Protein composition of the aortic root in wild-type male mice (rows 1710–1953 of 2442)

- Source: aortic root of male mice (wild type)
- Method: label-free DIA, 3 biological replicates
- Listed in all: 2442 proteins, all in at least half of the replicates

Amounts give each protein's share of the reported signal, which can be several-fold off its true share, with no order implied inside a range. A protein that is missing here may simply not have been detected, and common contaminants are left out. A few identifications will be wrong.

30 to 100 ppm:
- Aars1, Alanine--tRNA ligase, cytoplasmic [Q8BGQ7]
- Abhd12, Lysophosphatidylserine lipase ABHD12 [Q99LR1]
- Abhd5, 1-acylglycerol-3-phosphate O-acyltransferase ABHD5 [Q9DBL9]
- Actl6a, Actin-like protein 6A [Q9Z2N8]
- Adsl, Adenylosuccinate lyase [P54822]
- Ahsg, Alpha-2-HS-glycoprotein [P29699]
- Api5, Apoptosis inhibitor 5 [O35841]
- Arl1, ADP-ribosylation factor-like protein 1 [P61211]
- Arl8b, ADP-ribosylation factor-like protein 8B [Q9CQW2]
- Armc10, Armadillo repeat-containing protein 10 [Q9D0L7]
- Atp5pf, ATP synthase peripheral stalk subunit F6, mitochondrial [P97450]
- Atp6v0a1, V-type proton ATPase 116 kDa subunit a 1 [Q9Z1G4]
- Auh, Methylglutaconyl-CoA hydratase, mitochondrial [Q9JLZ3]
- Cd34, Hematopoietic progenitor cell antigen CD34 [Q64314]
- Ces1c, Carboxylesterase 1C [P23953]
- Chmp5, Charged multivesicular body protein 5 [Q9D7S9]
- Cilp2, Cartilage intermediate layer protein 2 [D3Z7H8]
- Cnpy2, Protein canopy homolog 2 [Q9QXT0]
- Cox5b, Cytochrome c oxidase subunit 5B, mitochondrial [P19536]
- Cryl1, Lambda-crystallin homolog [Q99KP3]
- Cse1l, Exportin-2 [Q9ERK4]
- Ctnna3, Catenin alpha-3 [Q65CL1]
- Ctsk, Cathepsin K [P55097]
- Cul1, Cullin-1 [Q9WTX6]
- Cyp20a1, Cytochrome P450 20A1 [Q8BKE6]
- Cyria/Cyrib, CYFIP-related Rac1 interactor A [Q8BHZ0]
- Czib, CXXC motif containing zinc binding protein [Q8BHG2]
- Echdc2, Enoyl-CoA hydratase domain-containing protein 2, mitochondrial [Q3TLP5]
- Eif2a, Eukaryotic translation initiation factor 2A [Q8BJW6]
- Eif4g3, Eukaryotic translation initiation factor 4 gamma 3 [Q80XI3]
- Ero1a, ERO1-like protein alpha [Q8R180]
- Gbe1, 1,4-alpha-glucan-branching enzyme [Q9D6Y9]
- Gc, Vitamin D-binding protein [P21614]
- Gsk3b, Glycogen synthase kinase-3 beta [Q9WV60]
- Hsdl2, Hydroxysteroid dehydrogenase-like protein 2 [Q2TPA8]
- Icam1, Intercellular adhesion molecule 1 [P13597]
- Kras/Hras, GTPase KRas [P32883]
- Limch1, LIM and calponin homology domains-containing protein 1 [Q3UH68]
- Loxl3, Lysyl oxidase homolog 3 [Q9Z175]
- Map1s, Microtubule-associated protein 1S [Q8C052]
- Mat2b, Methionine adenosyltransferase 2 subunit beta [Q99LB6]
- Mesd, LRP chaperone MESD [Q9ERE7]
- Mfn2, Mitofusin-2 [Q80U63]
- Nceh1, Neutral cholesterol ester hydrolase 1 [Q8BLF1]
- Nek7, Serine/threonine-protein kinase Nek7 [Q9ES74]
- Nherf2, Na(+)/H(+) exchange regulatory cofactor NHE-RF2 [Q9JHL1]
- Nmi, N-myc-interactor [O35309]
- Npepl1, Probable aminopeptidase NPEPL1 [Q6NSR8]
- Parp1, Poly [ADP-ribose] polymerase 1 [P11103]
- Pepd, Xaa-Pro dipeptidase [Q11136]
- Pgp, Glycerol-3-phosphate phosphatase [Q8CHP8]
- Pi4ka, Phosphatidylinositol 4-kinase alpha [E9Q3L2]
- Pmpca, Mitochondrial-processing peptidase subunit alpha [Q9DC61]
- Podn, Podocan [Q7TQ62]
- Ppa1, Inorganic pyrophosphatase [Q9D819]
- Ppme1, Protein phosphatase methylesterase 1 [Q8BVQ5]
- Ppp2r5c, Serine/threonine-protein phosphatase 2A 56 kDa regulatory subunit gamma isoform [Q60996]
- Psmb6, Proteasome subunit beta type-6 [Q60692]
- Rab23, Ras-related protein Rab-23 [P35288]
- Ranbp2, E3 SUMO-protein ligase RanBP2 [Q9ERU9]
- Rbfox2, RNA binding protein fox-1 homolog 2 [Q8BP71]
- Reck, Reversion-inducing cysteine-rich protein with Kazal motifs [Q9Z0J1]
- Rmdn3, Regulator of microtubule dynamics protein 3 [Q3UJU9]
- Rpl35a, Large ribosomal subunit protein eL33 [O55142]
- Rpl8, Large ribosomal subunit protein uL2 [P62918]
- Rraga/Rragb, Ras-related GTP-binding protein A [Q80X95]
- Sar1a, Small COPII coat GTPase SAR1A [P36536]
- Sel1l, Protein sel-1 homolog 1 [Q9Z2G6]
- Septin4, Septin-4 [P28661]
- Serpina3n, Serine protease inhibitor A3N [Q91WP6]
- Skic8, Superkiller complex protein 8 [Q9ERF3]
- Slc27a4, Long-chain fatty acid transport protein 4 [Q91VE0]
- Slc2a1, Solute carrier family 2, facilitated glucose transporter member 1 [P17809]
- Snrpd1, Small nuclear ribonucleoprotein Sm D1 [P62315]
- Spag9, C-Jun-amino-terminal kinase-interacting protein 4 [Q58A65]
- Sqstm1, Sequestosome-1 [Q64337]
- Sri, Sorcin [Q6P069]
- Stx4, Syntaxin-4 [P70452]
- Tax1bp3, Tax1-binding protein 3 [Q9DBG9]
- Tbcel, Tubulin-specific chaperone cofactor E-like protein [Q8C5W3]
- Thnsl2, Threonine synthase-like 2 [Q80W22]
- Tm9sf2, Transmembrane 9 superfamily member 2 [P58021]
- Tmed3, Transmembrane emp24 domain-containing protein 3 [Q78IS1]
- Tpsb2, Tryptase beta-2 [P21845]
- Trip10, Cdc42-interacting protein 4 [Q8CJ53]
- Tsfm, Elongation factor Ts, mitochondrial [Q9CZR8]
- Tsnax, Translin-associated protein X [Q9QZE7]
- Uba5, Ubiquitin-like modifier-activating enzyme 5 [Q8VE47]
- Ubap2l, Ubiquitin-associated protein 2-like [Q80X50]
- Ucp1, Mitochondrial brown fat uncoupling protein 1 [P12242]
- Ufl1, E3 UFM1-protein ligase 1 [Q8CCJ3]
- Vwf, von Willebrand factor [Q8CIZ8]

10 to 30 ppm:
- Aak1, AP2-associated protein kinase 1 [Q3UHJ0]
- Abca9/Abca6, ATP-binding cassette sub-family A member 9 [Q8K449]
- Abcb1b/Abcb1a, ATP-dependent translocase ABCB1 [P06795]
- Abcc9, ATP-binding cassette sub-family C member 9 [P70170]
- Abce1, ATP-binding cassette sub-family E member 1 [P61222]
- Acan, Aggrecan core protein [Q61282]
- Acat2, Acetyl-CoA acetyltransferase, cytosolic [Q8CAY6]
- Acbd3, Golgi resident protein GCP60 [Q8BMP6]
- Adam10, Disintegrin and metalloproteinase domain-containing protein 10 [O35598]
- Adhfe1, Hydroxyacid-oxoacid transhydrogenase, mitochondrial [Q8R0N6]
- Ago3/Ago2/Ago1, Protein argonaute-3 [Q8CJF9]
- Alg2, Alpha-1,3/1,6-mannosyltransferase ALG2 [Q9DBE8]
- Alg5, Dolichyl-phosphate beta-glucosyltransferase [Q9DB25]
- Arhgef17, Rho guanine nucleotide exchange factor 17 [Q80U35]
- Asap2, Arf-GAP with SH3 domain, ANK repeat and PH domain-containing protein 2 [Q7SIG6]
- Atg7, Ubiquitin-like modifier-activating enzyme ATG7 [Q9D906]
- Bag6, Large proline-rich protein BAG6 [Q9Z1R2]
- Banf1, Barrier-to-autointegration factor [O54962]
- Bpnt2, Golgi-resident adenosine 3',5'-bisphosphate 3'-phosphatase [Q80V26]
- Btf3, Transcription factor BTF3 [Q64152]
- Cbr4, 3-oxoacyl-[acyl-carrier-protein] reductase [Q91VT4]
- Cbx1, Chromobox protein homolog 1 [P83917]
- Ccar2, Cell cycle and apoptosis regulator protein 2 [Q8VDP4]
- Ccdc47, PAT complex subunit CCDC47 [Q9D024]
- Ccn5, CCN family member 5 [Q9Z0G4]
- Cdc5l, Cell division cycle 5-like protein [Q6A068]
- Ces1d, Carboxylesterase 1D [Q8VCT4]
- Cfb, Complement factor B [P04186]
- Chchd2, Coiled-coil-helix-coiled-coil-helix domain-containing protein 2 [Q9D1L0]
- Chordc1, Cysteine and histidine-rich domain-containing protein 1 [Q9D1P4]
- Clasp1, CLIP-associating protein 1 [Q80TV8]
- Cpne9/Cpne8/Cpne5, Copine-9 [Q1RLL3]
- Cpq, Carboxypeptidase Q [Q9WVJ3]
- Ctps1, CTP synthase 1 [P70698]
- Ctsh, Pro-cathepsin H [P49935]
- Ddx21, Nucleolar RNA helicase 2 [Q9JIK5]
- Dlg1, Disks large homolog 1 [Q811D0]
- Dnaja3, DnaJ homolog subfamily A member 3, mitochondrial [Q99M87]
- Dnajb11, DnaJ homolog subfamily B member 11 [Q99KV1]
- Dnajb6/Dnajb7, DnaJ homolog subfamily B member 6 [O54946]
- Dnajc10, DnaJ homolog subfamily C member 10 [Q9DC23]
- Dnajc8, DnaJ homolog subfamily C member 8 [Q6NZB0]
- Dnm3, Dynamin-3 [Q8BZ98]
- Dpp4, Dipeptidyl peptidase 4 [P28843]
- Dpp7, Dipeptidyl peptidase 2 [Q9ET22]
- Drg2, Developmentally-regulated GTP-binding protein 2 [Q9QXB9]
- Dynll2, Dynein light chain 2, cytoplasmic [Q9D0M5]
- Eea1, Early endosome antigen 1 [Q8BL66]
- Efr3a, Protein EFR3 homolog A [Q8BG67]
- Ehd3, EH domain-containing protein 3 [Q9QXY6]
- Eif3i, Eukaryotic translation initiation factor 3 subunit I [Q9QZD9]
- Eif5, Eukaryotic translation initiation factor 5 [P59325]
- Elob, Elongin-B [P62869]
- Endog, Endonuclease G, mitochondrial [O08600]
- Ephx2, Bifunctional epoxide hydrolase 2 [P34914]
- Fth1, Ferritin heavy chain [P09528]
- Ftl1, Ferritin light chain 1 [P29391]
- Gaa, Lysosomal alpha-glucosidase [P70699]
- Gcdh, Glutaryl-CoA dehydrogenase, mitochondrial [Q60759]
- Gfm1, Elongation factor G, mitochondrial [Q8K0D5]
- Glrx, Glutaredoxin-1 [Q9QUH0]
- Glyr1, Cytokine-like nuclear factor N-PAC [Q922P9]
- Gnpda1, Glucosamine-6-phosphate deaminase 1 [O88958]
- Gnpnat1, Glucosamine 6-phosphate N-acetyltransferase [Q9JK38]
- Gorasp2, Golgi reassembly-stacking protein 2 [Q99JX3]
- Grb2, Growth factor receptor-bound protein 2 [Q60631]
- Gss, Glutathione synthetase [P51855]
- Gstt2, Glutathione S-transferase theta-2 [Q61133]
- Gucy2f/Gucy2c/Gucy2d/…, Retinal guanylyl cyclase 2 [Q5SDA5]
- H2-Ab1, H-2 class II histocompatibility antigen, A-Q beta chain [P06342]
- H2-Q8/H2-Q7/H2-D1/…, H-2 class I histocompatibility antigen, Q8 alpha chain [P14430]
- Hdhd2, Haloacid dehalogenase-like hydrolase domain-containing protein 2 [Q3UGR5]
- Hmgcl, Hydroxymethylglutaryl-CoA lyase, mitochondrial [P38060]
- Hmox2, Heme oxygenase 2 [O70252]
- Hspb2, Heat shock protein beta-2 [Q99PR8]
- Impdh2, Inosine-5'-monophosphate dehydrogenase 2 [P24547]
- Kctd16/Kctd12, BTB/POZ domain-containing protein KCTD16 [Q5DTY9]
- Khdrbs1, KH domain-containing, RNA-binding, signal transduction-associated protein 1 [Q60749]
- Kif1b/Kif1a/Kif1c, Kinesin-like protein KIF1B [Q60575]
- Ktn1, Kinectin [Q61595]
- Lcp1, Plastin-2 [Q61233]
- Lemd3, Inner nuclear membrane protein Man1 [Q9WU40]
- Lgals3, Galectin-3 [P16110]
- Lmf2, Lipase maturation factor 2 [Q8C3X8]
- Lrch1, Leucine-rich repeat and calponin homology domain-containing protein 1 [P62046]
- Lsm4, U6 snRNA-associated Sm-like protein LSm4 [Q9QXA5]
- Macf1, Microtubule-actin cross-linking factor 1, isoforms 1/2/3/4 [Q9QXZ0]
- Manf, Mesencephalic astrocyte-derived neurotrophic factor [Q9CXI5]
- Matn2, Matrilin-2 [O08746]
- Mbnl1/Mbnl2/Mbnl3, Muscleblind-like protein 1 [Q9JKP5]
- Mtco1, Cytochrome c oxidase subunit 1 [P00397]
- Mydgf, Myeloid-derived growth factor [Q9CPT4]
- Myg1, MYG1 exonuclease [Q9JK81]
- Myo1e/Myo1f, Unconventional myosin-Ie [E9Q634]
- Nampt, Nicotinamide phosphoribosyltransferase [Q99KQ4]
- Nckap1, Nck-associated protein 1 [P28660]
- Ndufaf4, NADH dehydrogenase [ubiquinone] 1 alpha subcomplex assembly factor 4 [Q9D1H6]
- Ndufb5, NADH dehydrogenase [ubiquinone] 1 beta subcomplex subunit 5, mitochondrial [Q9CQH3]
- Nek9, Serine/threonine-protein kinase Nek9 [Q8K1R7]
- Nqo2, Ribosyldihydronicotinamide dehydrogenase [quinone] [Q9JI75]
- Nudt4, Diphosphoinositol polyphosphate phosphohydrolase 2 [Q8R2U6]
- Pde3a, cGMP-inhibited 3',5'-cyclic phosphodiesterase 3A [Q9Z0X4]
- Pdxdc1, Pyridoxal-dependent decarboxylase domain-containing protein 1 [Q99K01]
- Pef1, Peflin [Q8BFY6]
- Pfas, Phosphoribosylformylglycinamidine synthase [Q5SUR0]
- Phyhd1, Phytanoyl-CoA dioxygenase domain-containing protein 1 [Q9DB26]
- Pitpnb, Phosphatidylinositol transfer protein beta isoform [P53811]
- Plaa, Phospholipase A-2-activating protein [P27612]
- Plod3, Multifunctional procollagen lysine hydroxylase and glycosyltransferase LH3 [Q9R0E1]
- Pon1, Serum paraoxonase/arylesterase 1 [P52430]
- Ppif, Peptidyl-prolyl cis-trans isomerase F, mitochondrial [Q99KR7]
- Prkab2, 5'-AMP-activated protein kinase subunit beta-2 [Q6PAM0]
- Prmt5, Protein arginine N-methyltransferase 5 [Q8CIG8]
- Psmd5, 26S proteasome non-ATPase regulatory subunit 5 [Q8BJY1]
- Psmd8, 26S proteasome non-ATPase regulatory subunit 8 [Q9CX56]
- Ptrh2, Peptidyl-tRNA hydrolase 2, mitochondrial [Q8R2Y8]
- Rab34, Ras-related protein Rab-34 [Q64008]
- Rab3gap1, Rab3 GTPase-activating protein catalytic subunit [Q80UJ7]
- Rae1, mRNA export factor [Q8C570]
- Raly, RNA-binding protein Raly [Q64012]
- Rangap1, Ran GTPase-activating protein 1 [P46061]
- Rcc1, Regulator of chromosome condensation [Q8VE37]
- Rhot1, Mitochondrial Rho GTPase 1 [Q8BG51]
- Rnps1, RNA-binding protein with serine-rich domain 1 [Q99M28]
- Safb/Safb2, Scaffold attachment factor B1 [D3YXK2]
- Sardh, Sarcosine dehydrogenase, mitochondrial [Q99LB7]
- Sbds, Ribosome maturation protein SBDS [P70122]
- Sbspon, Somatomedin-B and thrombospondin type-1 domain-containing protein [Q3UPR9]
- Serpine1, Plasminogen activator inhibitor 1 [P22777]
- Sh3glb2, Endophilin-B2 [Q8R3V5]
- Smap2, Stromal membrane-associated protein 2 [Q7TN29]
- Smarca5, SWI/SNF-related matrix-associated actin-dependent regulator of chromatin subfamily A member 5 [Q91ZW3]
- Snrnp200, U5 small nuclear ribonucleoprotein 200 kDa helicase [Q6P4T2]
- Snu13, NHP2-like protein 1 [Q9D0T1]
- Sorl1, Sortilin-related receptor [O88307]
- Stab1, Stabilin-1 [Q8R4Y4]
- Tapbp, Tapasin [Q9R233]
- Tfam, Transcription factor A, mitochondrial [P40630]
- Tmem165, Putative divalent cation/proton antiporter TMEM165 [P52875]
- Tmod2, Tropomodulin-2 [Q9JKK7]
- Tnc, Tenascin [Q80YX1]
- Tprg1l, Tumor protein p63-regulated gene 1-like protein [Q9DBS2]
- Ttll12, Tubulin--tyrosine ligase-like protein 12 [Q3UDE2]
- Tubb3, Tubulin beta-3 chain [Q9ERD7]
- Txndc12, Thioredoxin domain-containing protein 12 [Q9CQU0]
- Uba3, NEDD8-activating enzyme E1 catalytic subunit [Q8C878]
- Ubxn1, UBX domain-containing protein 1 [Q922Y1]
- Upf1, Regulator of nonsense transcripts 1 [Q9EPU0]
- Vps36, Vacuolar protein-sorting-associated protein 36 [Q91XD6]
- Vwa8, von Willebrand factor A domain-containing protein 8 [Q8CC88]
- Wbp2, WW domain-binding protein 2 [P97765]
- Xdh, Xanthine dehydrogenase/oxidase [Q00519]